## PUS7 Pseudouridine synthase 7 in Sus scrofa

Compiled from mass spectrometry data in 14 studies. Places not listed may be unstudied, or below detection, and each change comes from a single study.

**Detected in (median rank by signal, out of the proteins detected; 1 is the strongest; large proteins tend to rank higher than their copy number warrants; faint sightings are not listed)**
- sperm | rank 490 of 1700 (1 study)
- sperm | rank 660 of 1800 (1 study)
- pancreatic ductal organoids | rank 1500 of 8300 (1 study)
- anterior pituitary cells | rank 1500 of 6400 (1 study)
- IPEC-J2 cells (Sus scrofa with Salmonella enterica) | rank 1000 of 2100 (1 study)
- IPEC-J2 cells | rank 1200 of 2000 (1 study)
- granulosa cells | rank 1900 of 4300 (1 study)
- endometrium | rank 2100 of 5100 (1 study)
- lung lower lobe | rank 1800 of 3200 (1 study)
- pancreas | rank 2700 of 6500 (2 studies, 2300 to 3000)
- ileum | rank 2000 of 3300 (1 study)
- lung | rank 2900 of 6100 (1 study)
- liver | rank 3200 of 5600 (1 study)
- left atrium | rank 3200 of 5200 (1 study)
- right atrium | rank 3300 of 5200 (1 study)
- right ventricle | rank 3300 of 5000 (1 study)